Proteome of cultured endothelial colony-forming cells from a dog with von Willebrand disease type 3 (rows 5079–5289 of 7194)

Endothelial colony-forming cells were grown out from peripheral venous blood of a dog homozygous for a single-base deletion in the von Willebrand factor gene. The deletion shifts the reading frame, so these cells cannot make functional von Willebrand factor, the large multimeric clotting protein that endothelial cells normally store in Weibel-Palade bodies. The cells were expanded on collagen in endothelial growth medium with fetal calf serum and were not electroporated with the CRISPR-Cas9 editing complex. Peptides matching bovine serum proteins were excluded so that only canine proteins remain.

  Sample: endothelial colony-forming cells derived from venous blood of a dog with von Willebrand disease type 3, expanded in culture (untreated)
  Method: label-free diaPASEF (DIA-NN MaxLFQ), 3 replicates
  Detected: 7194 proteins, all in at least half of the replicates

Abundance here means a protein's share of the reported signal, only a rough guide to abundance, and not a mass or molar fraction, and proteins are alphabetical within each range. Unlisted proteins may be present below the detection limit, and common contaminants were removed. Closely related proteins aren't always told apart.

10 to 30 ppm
{"symbol": "A0A8C0N3B0", "accession": "A0A8C0N3B0", "name": "Angiomotin-like protein 2"}
{"symbol": "A0A8C0N8Q7", "accession": "A0A8C0N8Q7", "name": "1-phosphatidylinositol 3-phosphate 5-kinase"}
{"symbol": "A0A8C0P0A0", "accession": "A0A8C0P0A0", "name": "Small ribosomal subunit protein uS2m"}
{"symbol": "A0A8C0TE03", "accession": "A0A8C0TE03", "name": "Sterile alpha motif domain-containing protein 9-like"}
{"symbol": "A0A8C0YWN9", "accession": "A0A8C0YWN9", "name": "Leupaxin"}
{"symbol": "ABAT", "accession": "A0A8I3NUM6", "name": "4-aminobutyrate aminotransferase, mitochondrial"}
{"symbol": "ABCB4", "accession": "A0A8C0SHH1", "name": "ATP binding cassette subfamily B member 1"}
{"symbol": "ABHD13", "accession": "A0A8I3QFX3", "name": "Protein ABHD13"}
{"symbol": "ABHD4", "accession": "A0A8C0Q2L6", "name": "(Lyso)-N-acylphosphatidylethanolamine lipase"}
{"symbol": "ADAM15", "accession": "A0A8C0RVI0", "name": "ADAM metallopeptidase domain 15"}
{"symbol": "ADO", "accession": "A0A8C0PS52", "name": "2-aminoethanethiol dioxygenase"}
{"symbol": "AGPAT5", "accession": "A0A8P0SDT0", "name": "1-acylglycerol-3-phosphate O-acyltransferase 5"}
{"symbol": "AKAP8L", "accession": "A0A8C0TA05", "name": "Protein Wiz"}
{"symbol": "ANKRD46", "accession": "A0A8C0NRZ8", "name": "Sorting nexin 31"}
{"symbol": "APAF1", "accession": "A0A8C0P040", "name": "Apoptotic protease-activating factor 1"}
{"symbol": "APBB2", "accession": "A0A8C0LST2", "name": "Amyloid beta protein binding family B member 2"}
{"symbol": "ASDURF", "accession": "A0A8I3PHX3", "name": "ASNSD1 upstream open reading frame"}
{"symbol": "ATG16L1", "accession": "A0A8I3S4X7", "name": "Autophagy related 16 like 1"}
{"symbol": "ATXN7L3B", "accession": "A0A8I3S4V0", "name": "Ataxin 7 like 3B"}
{"symbol": "BAZ1A", "accession": "A0A8C0SR45", "name": "Bromodomain adjacent to zinc finger domain protein 1A"}
{"symbol": "BCL3", "accession": "A0A8C0SD44", "name": "BCL3 transcription coactivator"}
{"symbol": "BECN1", "accession": "A0A8C0RAA1", "name": "Beclin-1"}
{"symbol": "BLTP3B", "accession": "A0A8C0NK83", "name": "Bridge-like lipid transfer protein family member 3B"}
{"symbol": "BRD7", "accession": "A0A8C0N3F5", "name": "Bromodomain containing 7"}
{"symbol": "BRWD3", "accession": "A0A8C0SZT3", "name": "Bromodomain and WD repeat-containing protein 3"}
{"symbol": "BSCL2", "accession": "A0A8C0RDX1", "name": "Seipin"}
{"symbol": "C17orf75", "accession": "A0A8C0SEX9", "name": "Chromosome 9 C17orf75 homolog"}
{"symbol": "CCDC9", "accession": "A0A8I3MP45", "name": "Coiled-coil domain containing 9"}
{"symbol": "CCM2", "accession": "A0A8C0MI52", "name": "CCM2 scaffold protein"}
{"symbol": "CDK2AP1", "accession": "A0A8C0TQZ1", "name": "Cyclin-dependent kinase 2-associated protein"}
{"symbol": "CDK4", "accession": "A0A8C0T1I9", "name": "Cyclin-dependent kinase 4"}
{"symbol": "CDR2L", "accession": "A0A8C0RX94", "name": "Cerebellar deration related protein 2 like"}
{"symbol": "CEP112", "accession": "A0A8C0R9F0", "name": "Centrosomal protein 112"}
{"symbol": "CEP170B", "accession": "A0A8I3S2V2", "name": "Centrosomal protein 170B"}
{"symbol": "CHCHD7", "accession": "A0A8C0TU40", "name": "Coiled-coil-helix-coiled-coil-helix domain-containing protein 7"}
{"symbol": "CHKB", "accession": "A0A8C0SJ29", "name": "Ethanolamine kinase"}
{"symbol": "CHSY1", "accession": "A0A8C0M2I7", "name": "Hexosyltransferase"}
{"symbol": "CMSS1", "accession": "A0A8C0P1A4", "name": "Collagen type VIII alpha 1 chain"}
{"symbol": "CNNM3", "accession": "A0A8I3PKV9", "name": "Metal transporter"}
{"symbol": "CNRIP1", "accession": "A0A8C0RZ96", "name": "CB1 cannabinoid receptor-interacting protein 1"}
{"symbol": "COBLL1", "accession": "A0A8I3NX16", "name": "Cordon-bleu WH2 repeat protein like 1"}
{"symbol": "COIL", "accession": "A0A8C0N136", "name": "Coilin"}
{"symbol": "CTCF", "accession": "A0A8C0MLG0", "name": "Transcriptional repressor CTCF"}
{"symbol": "CUL7", "accession": "A0A8C0QIY8", "name": "Cullin 7"}
{"symbol": "CYRIA", "accession": "A0A8C0SA30", "name": "CYFIP related Rac1 interactor A"}
{"symbol": "DAAM1", "accession": "A0A8C0LWQ2", "name": "Disheveled-associated activator of morphogenesis 1"}
{"symbol": "DCHS1", "accession": "A0A8C0N9W0", "name": "Large ribosomal subunit protein bL17m"}
{"symbol": "DDR2", "accession": "A0A8C0P6E5", "name": "Discoidin domain-containing receptor 2"}
{"symbol": "DDX51", "accession": "A0A8C0T5K5", "name": "ATP-dependent RNA helicase"}
{"symbol": "DES", "accession": "A0A8C0MTU5", "name": "tRNA endonuclease ANKZF1"}
{"symbol": "DMAP1", "accession": "A0A8C0N765", "name": "DNA methyltransferase 1-associated protein 1"}
{"symbol": "DSP", "accession": "A0A8C0SM97", "name": "Desmoplakin"}
{"symbol": "DSTYK", "accession": "A0A8C0SXA4", "name": "Dual serine/threonine and tyrosine protein kinase"}
{"symbol": "DTNBP1", "accession": "A0A8C0T5Q1", "name": "Dystrobrevin binding protein 1"}
{"symbol": "ECD", "accession": "A0A8C0MU06", "name": "Ecdysoneless cell cycle regulator"}
{"symbol": "EFCAB14", "accession": "A0A8I3P0P1", "name": "EF-hand calcium binding domain 14"}
{"symbol": "EML1", "accession": "A0A8C0PMQ1", "name": "EMAP like 1"}
{"symbol": "FAM89B", "accession": "A0A8C0RIW3", "name": "Family with sequence similarity 89 member B"}
{"symbol": "FBXO30", "accession": "A0A8C0Q067", "name": "F-box only protein 30"}
{"symbol": "FBXO4", "accession": "A0A8C0SC89", "name": "F-box only protein 4"}
{"symbol": "FOSL1", "accession": "A0A8C0YZ21", "name": "FOS like 1, AP-1 transcription factor subunit"}
{"symbol": "FOXO3", "accession": "A0A8C0YUF9", "name": "Forkhead box protein O1"}
{"symbol": "FXN", "accession": "A0A8C0PRQ8", "name": "Frataxin, mitochondrial"}
{"symbol": "GFOD1", "accession": "A0A8C0SXM2", "name": "Gfo/Idh/MocA-like oxidoreductase domain containing 1"}
{"symbol": "GINS3", "accession": "A0A8C0M1A6", "name": "DNA replication complex GINS protein PSF3"}
{"symbol": "GLIPR2", "accession": "A0A8C0MJD9", "name": "Reversion-inducing cysteine-rich protein with Kazal motifs"}
{"symbol": "GOLM1", "accession": "A0A8I3MVA9", "name": "Golgi membrane protein 1"}
{"symbol": "GRB10", "accession": "A0A8I3NBK6", "name": "Growth factor receptor bound protein 10"}
{"symbol": "GTF2H1", "accession": "A0A8C0P8L8", "name": "General transcription factor IIH subunit 1"}
{"symbol": "HMG20A", "accession": "A0A8C0T6G2", "name": "High mobility group protein 20A"}
{"symbol": "HOOK1", "accession": "A0A8C0SW77", "name": "Hook microtubule tethering protein 1"}
{"symbol": "IDUA", "accession": "A0A8P0SKZ6", "name": "Alpha-L-iduronidase"}
{"symbol": "IFT80", "accession": "A0A8I3PTC2", "name": "Intraflagellar transport protein 80 homolog"}
{"symbol": "IGF2BP1", "accession": "A0A8C0Q723", "name": "Insulin-like growth factor 2 mRNA-binding protein 1"}
{"symbol": "INO80E", "accession": "A0A8C0LUS8", "name": "INO80 complex subunit E"}
{"symbol": "INPP5A", "accession": "A0A8C0PN13", "name": "inositol-polyphosphate 5-phosphatase"}
{"symbol": "INTS5", "accession": "A0A8I3MZK3", "name": "Integrator complex subunit 5"}
{"symbol": "ITPKB", "accession": "A0A8I3N810", "name": "Kinase"}
{"symbol": "JUNB", "accession": "A0A8C0NSJ2", "name": "Transcription factor JunB"}
{"symbol": "KATNA1", "accession": "A0A8C0N2T4", "name": "Katanin p60 ATPase-containing subunit A1"}
{"symbol": "KCMF1", "accession": "A0A8I3NUD9", "name": "E3 ubiquitin-protein ligase KCMF1"}
{"symbol": "KCTD2", "accession": "A0A8C0RWY7", "name": "Potassium channel tetramerization domain containing 2"}
{"symbol": "KDM3A", "accession": "A0A8C0SSR7", "name": "Lysine-specific demethylase"}
{"symbol": "KIN", "accession": "A0A8C0R993", "name": "DNA/RNA-binding protein KIN17"}
{"symbol": "KLHL5", "accession": "A0A8C0T7V8", "name": "Kelch like family member 5"}
{"symbol": "KLHL9", "accession": "A0A8C0M9D6", "name": "Kelch like family member 9"}
{"symbol": "KMT2A", "accession": "A0A8C0MFJ4", "name": "Histone-lysine N-methyltransferase"}
{"symbol": "LDLR", "accession": "A0A8I3S599", "name": "Low-density lipoprotein receptor"}
{"symbol": "LIN9", "accession": "A0A8C0RCW0", "name": "Lin-9 DREAM MuvB core complex component"}
{"symbol": "LOC100685895", "accession": "A0A8I3N9C6", "name": "Integrator complex subunit 4"}
{"symbol": "LOC100688306", "accession": "A0A8C0PL14", "name": "BRCA2 and CDKN1A-interacting protein"}
{"symbol": "LOC100856614", "accession": "A0A8C0TAX5", "name": "Nipsnap homolog 1"}
{"symbol": "LOC403555", "accession": "A0A8C0SS75", "name": "Protein SET"}
{"symbol": "LOC478678", "accession": "A0A8C0NK72", "name": "Schwannomin interacting protein 1 C-terminal domain-containing protein"}
{"symbol": "LOC609245", "accession": "A0A8C0MDK8", "name": "Zinc finger matrin-type protein 2"}
{"symbol": "LPIN3", "accession": "A0A8C0TAP5", "name": "phosphatidate phosphatase"}
{"symbol": "LRRC8D", "accession": "A0A8C0NPM5", "name": "Volume-regulated anion channel subunit LRRC8D"}
{"symbol": "LYRM7", "accession": "A0A8C0PAS5", "name": "Complex III assembly factor LYRM7"}
{"symbol": "MAD2L1", "accession": "A0A8C0QAP0", "name": "Mitotic spindle assembly checkpoint protein MAD2A"}
{"symbol": "MAGI3", "accession": "A0A8C0NU54", "name": "Membrane-associated guanylate kinase, WW and PDZ domain-containing protein 3"}
{"symbol": "MAP2K7", "accession": "A0A8C0T8D9", "name": "Dual specificity mitogen-activated protein kinase kinase 7"}
{"symbol": "MAP4K2", "accession": "A0A8C0MFB8", "name": "Mitogen-activated protein kinase kinase kinase kinase"}
{"symbol": "MARCHF5", "accession": "A0A8C0N9N7", "name": "E3 ubiquitin-protein ligase MARCHF5"}
{"symbol": "MCRS1", "accession": "A0A8P0NRJ2", "name": "Microspherule protein 1"}
{"symbol": "MCUB", "accession": "A0A8I3Q7V1", "name": "Calcium uniporter regulatory subunit MCUb"}
{"symbol": "MED10", "accession": "A0A8C0MXJ7", "name": "Mediator of RNA polymerase II transcription subunit 10"}
{"symbol": "MED16", "accession": "A0A8P0NKQ9", "name": "Mediator of RNA polymerase II transcription subunit 16"}
{"symbol": "MED22", "accession": "A0A8C0R9Y3", "name": "Mediator of RNA polymerase II transcription subunit 22"}
{"symbol": "MED4", "accession": "A0A8C0YWU7", "name": "Mediator of RNA polymerase II transcription subunit 4"}
{"symbol": "MEF2A", "accession": "A0A8C0LX34", "name": "Myocyte enhancer factor 2A"}
{"symbol": "MEPCE", "accession": "A0A8C0NWJ2", "name": "RNA methyltransferase"}
{"symbol": "MFN1", "accession": "A0A8C0NPE9", "name": "Mitofusin 1"}
{"symbol": "MNAT1", "accession": "A0A8C0RSZ2", "name": "CDK-activating kinase assembly factor MAT1"}
{"symbol": "MRPL30", "accession": "A0A8I3PC63", "name": "Large ribosomal subunit protein uL30m"}
{"symbol": "MRPL45", "accession": "A0A8I3NV12", "name": "Large ribosomal subunit protein mL45"}
{"symbol": "MRPL55", "accession": "A0A8C0QMV5", "name": "Mitochondrial ribosomal protein L55"}
{"symbol": "MSMP", "accession": "A0A8C0SEN5", "name": "Beta-microseminoprotein"}
{"symbol": "MTA3", "accession": "A0A8C0N317", "name": "Metastasis-associated protein MTA3"}
{"symbol": "MVK", "accession": "A0A8C0NYF9", "name": "Mevalonate kinase"}
{"symbol": "NAA20", "accession": "A0A8C0PQ40", "name": "N-alpha-acetyltransferase 20"}
{"symbol": "NAA40", "accession": "A0A8C0SQQ3", "name": "N-alpha-acetyltransferase 40"}
{"symbol": "NANP", "accession": "A0A8C0PIM2", "name": "N-acetylneuraminic acid phosphatase"}
{"symbol": "NCK2", "accession": "A0A8C0P465", "name": "Cytoplasmic protein"}
{"symbol": "NCOA6", "accession": "A0A8C0NYT5", "name": "Nuclear receptor coactivator 6"}
{"symbol": "NISCH", "accession": "A0A8C0MF93", "name": "Nischarin"}
{"symbol": "NIT1", "accession": "A0A8C0P676", "name": "Deaminated glutathione amidase"}
{"symbol": "NOD1", "accession": "A0A8C0MMP8", "name": "Nucleotide-binding oligomerization domain-containing protein 1"}
{"symbol": "NOPCHAP1", "accession": "A0A8C0YTG5", "name": "NOP protein chaperone 1"}
{"symbol": "NPR1", "accession": "A0A8C0RWY3", "name": "Guanylate cyclase"}
{"symbol": "NSD3", "accession": "A0A8C0S485", "name": "Histone-lysine N-methyltransferase NSD3"}
{"symbol": "NVL", "accession": "A0A8C0M6L5", "name": "Nuclear VCP like"}
{"symbol": "NXT1", "accession": "A0A8P0PD31", "name": "NTF2-related export protein"}
{"symbol": "OARD1", "accession": "A0A8C0RXJ7", "name": "ADP-ribose glycohydrolase OARD1"}
{"symbol": "ORAI1", "accession": "A0A8I3PGU6", "name": "Calcium release-activated calcium channel protein 1"}
{"symbol": "OTULIN", "accession": "A0A8C0TB91", "name": "OTU deubiquitinase with linear linkage specificity"}
{"symbol": "OXA1L", "accession": "A0A8C0NRL8", "name": "OXA1L mitochondrial inner membrane protein"}
{"symbol": "PACS2", "accession": "A0A8C0M773", "name": "Phosphofurin acidic cluster sorting protein 2"}
{"symbol": "PALS2", "accession": "A0A8I3N4K7", "name": "Protein associated with LIN7 2, MAGUK p55 family member"}
{"symbol": "PAN3", "accession": "A0A8C0NXR3", "name": "PAN2-PAN3 deadenylation complex subunit PAN3"}
{"symbol": "PAXX", "accession": "A0A8C0MID7", "name": "PAXX non-homologous end joining factor"}
{"symbol": "PCMTD1", "accession": "A0A8C0P497", "name": "Protein-L-isoaspartate O-methyltransferase domain-containing protein 1"}
{"symbol": "PCMTD2", "accession": "A0A8C0PDE8", "name": "Protein-L-isoaspartate (D-aspartate) O-methyltransferase domain containing 2"}
{"symbol": "PDE4D", "accession": "A0A8C0LUJ9", "name": "Phosphodiesterase"}
{"symbol": "PHACTR4", "accession": "A0A8C0PZ31", "name": "Phosphatase and actin regulator 4"}
{"symbol": "PHF11", "accession": "A0A8C0P3C4", "name": "SET domain bifurcated histone lysine methyltransferase 2"}
{"symbol": "PHF21A", "accession": "A0A8C0T934", "name": "PHD finger protein 21A"}
{"symbol": "PLEKHF1", "accession": "A0A8I3RRB2", "name": "Pleckstrin homology domain-containing family F member 1"}
{"symbol": "PLEKHO1", "accession": "A0A8C0S3I1", "name": "Pleckstrin homology domain-containing family O member 1"}
{"symbol": "PNPLA6", "accession": "A0A8I3PSV0", "name": "lysophospholipase"}
{"symbol": "POLA2", "accession": "A0A8C0T9R5", "name": "DNA polymerase alpha subunit B"}
{"symbol": "POLR3F", "accession": "A0A8P0SXD8", "name": "Protein transport protein SEC23"}
{"symbol": "PREX2", "accession": "A0A8C0MV42", "name": "Phosphatidylinositol 3,4,5-trisphosphate-dependent Rac exchanger 2 protein"}
{"symbol": "PRKACB", "accession": "A0A8C0NCS8", "name": "cAMP-dependent protein kinase catalytic subunit beta"}
{"symbol": "PRKD2", "accession": "A0A8C0RE79", "name": "Serine/threonine-protein kinase"}
{"symbol": "PRKX", "accession": "A0A8I3Q055", "name": "Protein kinase cAMP-dependent X-linked catalytic subunit"}
{"symbol": "prnp", "accession": "A0A2D1VNR8", "name": "Major prion protein"}
{"symbol": "PRR5L", "accession": "A0A8I3P4Z9", "name": "Proline rich 5 like"}
{"symbol": "PRTFDC1", "accession": "A0A8C0NCB9", "name": "Hypoxanthine phosphoribosyltransferase"}
{"symbol": "PXK", "accession": "A0A8C0NSN3", "name": "PX domain-containing protein kinase-like protein"}
{"symbol": "RAMP2", "accession": "A0A8I3MWA8", "name": "Receptor activity-modifying protein 2"}
{"symbol": "RAVER2", "accession": "A0A8C0MAK1", "name": "Ribonucleoprotein PTB-binding 1"}
{"symbol": "RBBP9", "accession": "A0A8C0PAG5", "name": "Serine hydrolase RBBP9"}
{"symbol": "RBM33", "accession": "A0A8I3NQW9", "name": "RNA-binding protein 33"}
{"symbol": "RBM4B", "accession": "A0A8C0RN28", "name": "RNA binding motif protein 4B"}
{"symbol": "RELB", "accession": "A0A8C0S9K6", "name": "Transcription factor RelB"}
{"symbol": "RETREG2", "accession": "A0A8C0MU19", "name": "Reticulophagy regulator family member 2"}
{"symbol": "RETREG3", "accession": "A0A8C0QJ10", "name": "Reticulophagy regulator family member 3"}
{"symbol": "RNASEH2C", "accession": "A0A8C0NFN9", "name": "Ribonuclease H2 subunit C"}
{"symbol": "RNASEL", "accession": "A0A8C0RBL7", "name": "Ribonuclease L"}
{"symbol": "RNF181", "accession": "A0A8C0N1I2", "name": "E3 ubiquitin-protein ligase RNF181"}
{"symbol": "RNF2", "accession": "A0A8C0M1S1", "name": "E3 ubiquitin-protein ligase RING2"}
{"symbol": "RWDD4", "accession": "A0A8C0N466", "name": "RWD domain containing 4"}
{"symbol": "RXRA", "accession": "A0A8I3NM16", "name": "Retinoic acid receptor RXR"}
{"symbol": "SARAF", "accession": "A0A8I3NY93", "name": "Store-operated calcium entry-associated regulatory factor"}
{"symbol": "SCAF8", "accession": "A0A8C0MS11", "name": "SR-related CTD associated factor 8"}
{"symbol": "SEMA7A", "accession": "A0A8C0N792", "name": "Semaphorin-7A"}
{"symbol": "SGPL1", "accession": "A0A8C0N4F0", "name": "Sphingosine-1-phosphate lyase 1"}
{"symbol": "SHARPIN", "accession": "A0A8I3N2B0", "name": "SHANK associated RH domain interactor"}
{"symbol": "SLC9A6", "accession": "A0A8C0TNQ8", "name": "Sodium/hydrogen exchanger"}
{"symbol": "SLC9A9", "accession": "A0A8C0RE15", "name": "Sodium/hydrogen exchanger"}
{"symbol": "SNX14", "accession": "A0A8C0NBK5", "name": "Sorting nexin-14"}
{"symbol": "SNX16", "accession": "A0A8C0N876", "name": "Sorting nexin-16"}
{"symbol": "SOS2", "accession": "A0A8C0LR13", "name": "SOS Ras/Rho guanine nucleotide exchange factor 2"}
{"symbol": "SPARCL1", "accession": "A0A8P0PH25", "name": "SPARC"}
{"symbol": "STAMBPL1", "accession": "A0A8I3Q190", "name": "AMSH-like protease"}
{"symbol": "STON1", "accession": "A0A8C0SIX9", "name": "Stonin-1"}
{"symbol": "STX3", "accession": "A0A8C0Q8X7", "name": "Syntaxin 3"}
{"symbol": "SULF1", "accession": "A0A8I3PRP8", "name": "Extracellular sulfatase"}
{"symbol": "SYAP1", "accession": "A0A8C0SKE8", "name": "Synapse-associated protein 1"}
{"symbol": "TAF7", "accession": "A0A8C0R966", "name": "Transcription initiation factor TFIID subunit 7"}
{"symbol": "TANK", "accession": "A0A8C0N7H9", "name": "TRAF family member associated NFKB activator"}
{"symbol": "TARBP1", "accession": "A0A8C0MCG1", "name": "tRNA (guanosine(18)-2'-O)-methyltransferase TARBP1"}
{"symbol": "TARBP2", "accession": "A0A8C0RU03", "name": "RISC-loading complex subunit TARBP2"}
{"symbol": "TCF7L1", "accession": "A0A8I3NXQ2", "name": "Transcription factor 7 like 1"}
{"symbol": "THTPA", "accession": "A0A8I3MTM4", "name": "Thiamine-triphosphatase"}
{"symbol": "TMEM160", "accession": "A0A8C0RF36", "name": "Transmembrane protein 160"}
{"symbol": "TMEM230", "accession": "A0A8C0P2P1", "name": "Transmembrane protein 230"}
{"symbol": "TP53BP2", "accession": "A0A8I3NPK4", "name": "Tumor protein p53 binding protein 2"}
{"symbol": "TRPC4", "accession": "A0A8C0NNP4", "name": "Transient receptor potential cation channel subfamily C member 4"}
{"symbol": "TSC22D1", "accession": "A0A8C0P8R2", "name": "TSC22 domain family protein 1"}
{"symbol": "TSC22D2", "accession": "A0A8C0S9U9", "name": "TSC22 domain family member 2"}
{"symbol": "TTC19", "accession": "A0A8C0M7E1", "name": "Tetratricopeptide repeat protein 19, mitochondrial"}
{"symbol": "UBR7", "accession": "A0A8C0LRV1", "name": "Putative E3 ubiquitin-protein ligase UBR7"}
{"symbol": "UBTD1", "accession": "A0A8C0PJY9", "name": "Ubiquitin domain containing 1"}
{"symbol": "USP16", "accession": "A0A8C0NMA6", "name": "Ubiquitin carboxyl-terminal hydrolase 16"}
{"symbol": "USP33", "accession": "A0A8C0MP21", "name": "Ubiquitin carboxyl-terminal hydrolase"}
{"symbol": "VPS50", "accession": "A0A8C0NP30", "name": "VPS50 subunit of EARP/GARPII complex"}
{"symbol": "WDR44", "accession": "A0A8C0S355", "name": "WD repeat-containing protein 44"}
{"symbol": "ZC3H13", "accession": "A0A8C0PDR4", "name": "Zinc finger CCCH-type containing 13"}
{"symbol": "ZNF638", "accession": "A0A8C0PHL2", "name": "Zinc finger protein 638"}
{"symbol": "ZNF830", "accession": "A0A8C0NWP3", "name": "Zinc finger protein 830"}